== MSMEG_0640 (Oligopeptide transport ATP-binding protein OppD), Mycolicibacterium smegmatis ==

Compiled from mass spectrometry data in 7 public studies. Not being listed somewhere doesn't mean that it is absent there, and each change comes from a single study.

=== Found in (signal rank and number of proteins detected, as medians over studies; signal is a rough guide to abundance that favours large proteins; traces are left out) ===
- cultured cells [rank 570 of 2800 (7 studies, 280 to 820)]

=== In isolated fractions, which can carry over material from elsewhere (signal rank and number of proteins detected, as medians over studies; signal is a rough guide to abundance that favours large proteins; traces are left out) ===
- cultured cells, ribosomes [rank 160 of 3100 (1 study)]

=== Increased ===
- zinc-limited vs zinc-replete medium [Mycolicibacterium smegmatis mc2155 wild-type cultures]: quantified only in WT zinc-limited (n=3)